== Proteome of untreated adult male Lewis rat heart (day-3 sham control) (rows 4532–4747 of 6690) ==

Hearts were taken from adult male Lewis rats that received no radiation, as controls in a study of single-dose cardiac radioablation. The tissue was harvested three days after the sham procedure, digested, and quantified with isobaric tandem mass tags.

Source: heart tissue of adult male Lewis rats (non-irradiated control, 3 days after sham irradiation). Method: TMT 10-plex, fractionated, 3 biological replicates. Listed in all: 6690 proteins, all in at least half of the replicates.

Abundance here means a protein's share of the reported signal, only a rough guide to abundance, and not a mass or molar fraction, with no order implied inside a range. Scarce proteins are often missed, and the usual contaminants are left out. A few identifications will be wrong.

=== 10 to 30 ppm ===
Gene name,Name
A0A0G2K7N7,Uncharacterized protein
Abca9,ATP-binding cassette subfamily A member 9
Abcc3,Canalicular multispecific organic anion transporter 2
Abhd4,Abhydrolase domain containing 4 (Predicted)
Adam9,ADAM9
Adgrl2,Adhesion G protein-coupled receptor L2
Adissp,Adipose-secreted signaling protein
Ahsa2,Activator of HSP90 ATPase homolog 2
Aif1,Allograft inflammatory factor 1
Aif1l,Allograft inflammatory factor 1-like
Akap8l,A-kinase-anchoring protein 8-like
Alkbh7,AlkB homolog 7
Amz2,Archaemetzincin-2
Anapc5,Anaphase-promoting complex subunit 5
Ankle2,Ankyrin repeat and LEM domain-containing protein 2
Arhgap12,Rho GTPase-activating protein 12
Arl6,"ADP-ribosylation factor-like 6 (Predicted), isoform CRA_a"
Armc6,Armadillo repeat-containing protein 6
Arsa,Arylsulfatase A
Art4,NAD(P)(+)--arginine ADP-ribosyltransferase
Asb15,Ankyrin repeat and SOCS box-containing 15
Ascc2,Activating signal cointegrator 1 complex subunit 2
Atp6v0a2,V-type proton ATPase subunit a
Aup1,Lipid droplet-regulating VLDL assembly factor AUP1
Aven,Apoptosis and caspase activation inhibitor
Brd2,Bromodomain-containing protein 2
Bud31,Protein BUD31 homolog
C1qa,Complement C1q subcomponent subunit A
Cactin,"Cactin, spliceosome C complex subunit"
Cadm1,Cell adhesion molecule 1
Casp1,"Caspase 1, isoform CRA_b"
Ccdc12,"Coiled-coil domain containing 12 (Predicted), isoform CRA_a"
Ccdc167,Coiled-coil domain-containing 167
Cd82,Tetraspanin
Cdc34,Cell division cycle 34
Cdk5,Cyclin-dependent kinase 5
Cers4,Ceramide synthase 4
Cfd,Complement factor D
Chmp4b,Charged multivesicular body protein 4B
Chpt1,Cholinephosphotransferase 1
Ckmt1,"Creatine kinase U-type, mitochondrial"
Clptm1l,CLPTM1-like
Comtd1,"Catechol-O-methyltransferase domain containing 1 (Predicted), isoform CRA_a"
Cpeb3,Cytoplasmic polyadenylation element-binding protein 3
Creb1,Cyclic AMP-responsive element-binding protein 1
Crebbp,Histone lysine acetyltransferase CREBBP
Crybb1,Beta-crystallin B1
Ctla2a,Cytotoxic T lymphocyte-associated protein 2 alpha
Cul9,Cullin 9
Cutc,CutC copper transporter
Dab2,Disabled homolog 2
Dach1,Dachshund family transcription factor 1
Dazap1,"DAZ associated protein 1, isoform CRA_a"
Dennd1a,DENN domain-containing 1A
Dennd3,DENN domain-containing 3
Dhx36,ATP-dependent DNA/RNA helicase DHX36
Dnmt1,DNA (cytosine-5)-methyltransferase 1
Dnttip2,"Deoxynucleotidyltransferase, terminal,-interacting protein 2"
Dpysl5,Dihydropyrimidinase-related protein 5
Dtymk,Deoxythymidylate kinase
Dusp12,Dual specificity protein phosphatase 12
Eif2b4,Translation initiation factor eIF2B subunit delta
Exosc5,Exosc5 protein
Extl3,"Exostoses (Multiple)-like 3, isoform CRA_a"
Fads6,Fatty acid desaturase 6
Fam171a1,"Family with sequence similarity 171, member A1"
Fam173a,"Family with sequence similarity 173, member A"
Fam32a,Protein FAM32A
Fap,Fibroblast activation protein alpha subunit
Fat1,Protocadherin
Fbxo4,F-box only protein 4 (Predicted)
Fdx2,Ferredoxin 1-like
Fen1,Flap endonuclease 1
Fibp,FGF1 intracellular-binding protein
Fndc3b,Fibronectin type III domain-containing 3B
Folr2,"Folate receptor 2 (Fetal) (Predicted), isoform CRA_a"
Frrs1,Ferric-chelate reductase 1
Fuca2,Plasma alpha-L-fucosidase
Fundc1,FUN14 domain-containing protein 1
Fxyd1,Phospholemman
Gabpa,"GA repeat binding protein, alpha (Predicted)"
Ghdc,GH3 domain-containing
Glyctk,Glycerate kinase
Gng11,Guanine nucleotide-binding protein G(I)/G(S)/G(O) subunit gamma-11
Grn,"Granulin, isoform CRA_c"
Gtf2a2,Transcription initiation factor IIA subunit 2
Gucy1a2,Guanylate cyclase soluble subunit alpha-2
Gulp1,PTB domain-containing engulfment adapter protein 1
H6pd,"Hexose-6-phosphate dehydrogenase (Glucose 1-dehydrogenase) (Predicted), isoform CRA_b"
Hacd3,Very-long-chain (3R)-3-hydroxyacyl-CoA dehydratase
Hlcs,Holocarboxylase synthetase
Hmgcs2,"Hydroxymethylglutaryl-CoA synthase, mitochondrial"
Hmox1,Heme oxygenase 1
Hsbp1,Heat shock factor-binding protein 1
Ibtk,Inhibitor of Bruton tyrosine kinase
Icoslg,Inducible T-cell co-stimulator ligand
Ifit1bl,Interferon-induced protein with tetratricopeptide repeats 1B-like
Isg15,ISG15 ubiquitin-like modifier
Isoc2,Isochorismatase domain-containing protein 2
Itga2b,Integrin subunit alpha 2b
Itga3,Integrin alpha 3 variant A
Itga8,Integrin subunit alpha 8
Kcmf1,Potassium channel modulatory factor 1
Kif13b,Kinesin family member 13B
Lifr,Leukemia inhibitory factor receptor
LOC299567,LOC299567 protein
LOC679149,Carboxylic ester hydrolase
Lsm2,U6 snRNA-associated Sm-like protein LSm2
Lyar,Cell growth-regulating nucleolar protein
Lztfl1,Leucine zipper transcription factor-like protein 1
Med12,Mediator complex subunit 12
Mien1,Migration and invasion enhancer 1
Mif4gd,MIF4G domain-containing protein
Mphosph6,LOC686999 protein
Mpnd,MPN domain-containing
Mpzl1,Myelin protein zero-like protein 1
Mto1,Mitochondrial tRNA translation optimization 1
Naa16,"N(alpha)-acetyltransferase 16, NatA auxiliary subunit"
Nat1,Arylamine N-acetyltransferase 1
Ndufa4l2,"NDUFA4, mitochondrial complex-associated-like 2"
Nf1x,Nuclear factor 1
Nol6,Nucleolar protein 6
Nr2f6,Nuclear receptor subfamily 2 group F member 6
Nubp2,Cytosolic Fe-S cluster assembly factor NUBP2
Nudt4,Diphosphoinositol polyphosphate phosphohydrolase 2
Nup35,Nucleoporin NUP35
Otud7b,OTU deubiquitinase 7B
P2rx4,P2X purinoceptor 4
Pafah2,"Platelet-activating factor acetylhydrolase 2, cytoplasmic"
Pank2,Pantothenate kinase 2
Pcbp3,Poly(rC)-binding protein 3
Peak1,Pseudopodium-enriched atypical kinase 1
Phip,Pleckstrin homology domain-interacting protein
Pigk,"Phosphatidylinositol glycan anchor biosynthesis, class K"
Pin4,Peptidyl-prolyl cis-trans isomerase
Plscr3,Phospholipid scramblase 3
Pnpla2,Patatin-like phospholipase domain-containing protein 2
Polb,DNA polymerase beta
Polr2e,"DNA-directed RNA polymerases I, II, and III subunit RPABC1"
Polr3b,DNA-directed RNA polymerase subunit beta
Ppil4,Peptidylprolyl isomerase-like 4
Ppp1r13b,"Protein phosphatase 1, regulatory subunit 13B"
Ppp1r14a,Protein phosphatase 1 regulatory subunit 14A
Prkab2,5'-AMP-activated protein kinase subunit beta-2
Ptcd1,"Pentatricopeptide repeat-containing protein 1, mitochondrial"
Ptprc,Receptor-type tyrosine-protein phosphatase C
Ptprg,Receptor-like protein tyrosine phosphatase gamma B-type isoform
Pum3,Pumilio homolog 3
Q4G028,KASH domain-containing protein
Q5U2Q3,Ester hydrolase C11orf54 homolog
Rab33b,"RAB33B, member RAS oncogene family"
Rapgef1,Rap guanine nucleotide exchange factor 1
Rbbp5,"RB-binding protein 5, histone lysine methyltransferase complex subunit"
Rbis,Ribosomal biogenesis factor
Rbm12b,RNA-binding motif protein 12B
Rchy1,"Ring finger and CHY zinc finger domain containing 1, isoform CRA_b"
Rcn3,Reticulocalbin 3
RGD1306556,KIAA1671 homolog
RGD1308134,"RCG33221, isoform CRA_c"
RGD1309079,Similar to Ab2-095
Ripk2,Receptor-interacting serine/threonine-protein kinase 2
Rprd1a,Regulation of nuclear pre-mRNA domain-containing 1A
Rps27l,Small ribosomal subunit protein eS27-like
Rpusd3,"RNA pseudouridylate synthase domain containing 3 (Predicted), isoform CRA_c"
Rrm2b,Ribonucleotide reductase M2 B (TP53 inducible) (Predicted)
Ryr3,Ryanodine receptor 3
Sbf2,LOC691036 protein
Scly,Selenocysteine lyase
Sdc2,Syndecan
Serac1,Serine active site-containing 1
Sfxn5,Sideroflexin-5
Shc1,SHC-transforming protein 1
Sike1,Suppressor of IKBKE 1
Sirpa,Sirpa protein
Slc28a2,Sodium/nucleoside cotransporter
Slc30a1,Proton-coupled zinc antiporter SLC30A1
Slc37a4,Solute carrier family 37 member 4
Slc4a2,Anion exchange protein 2
Snx7,RCG28719
Sppl2a,Signal peptide peptidase-like 2A
Sqstm1,Sequestosome-1
Src,Proto-oncogene tyrosine-protein kinase Src
Srpk1,SFRS protein kinase 1
Sssca1,"Mammary tumor virus receptor 2, isoform CRA_a"
Syn1,Synapsin-1
Syvn1,"Synovial apoptosis inhibitor 1, synoviolin, isoform CRA_b"
Taf6,"TAF6 RNA polymerase II, TATA box binding protein (TBP)-associated factor"
Tbc1d2b,"TBC1 domain family, member 2B"
Tgfbr3,Transforming growth factor beta receptor type 3
Thumpd3,"Similar to THUMP domain containing 3 (Predicted), isoform CRA_a"
Tle5,TLE family member 5
Tm6sf1,Transmembrane 6 superfamily member 1
Tma7,Translation machinery associated 7 homolog
Tmem126b,"Complex I assembly factor TMEM126B, mitochondrial"
Top3a,DNA topoisomerase
Trip6,LOC686323 protein
Trir,Telomerase RNA component interacting RNase
Tspan9,Tetraspanin
Ttl,Tubulin tyrosine ligase
Tubb3,Tubulin beta-3 chain
Txnl4b,Thioredoxin-like 4B
U2af1,"RCG60540, isoform CRA_a"
Ubqln2,Ubiquilin 2
Upf3b,"UPF3B, regulator of nonsense mediated mRNA decay"
Uqcc4,Ubiquinol-cytochrome c reductase complex assembly factor 4
Urod,Uroporphyrinogen decarboxylase
Vps37b,"VPS37B, ESCRT-I subunit"
Vps9d1,RGD1565149 protein
Ybx3,Y-box-binding protein 3
Ythdc1,YTH domain-containing protein 1
Ythdf2,YTH domain family 2 (Predicted)
Zer1,"Zyg-11-related, cell cycle regulator"
Zfp207,"RCG33491, isoform CRA_b"
Zfpl1,"RCG47159, isoform CRA_a"
Zhx2,Zinc fingers and homeoboxes protein 2
Zhx3,Zinc fingers and homeoboxes protein 3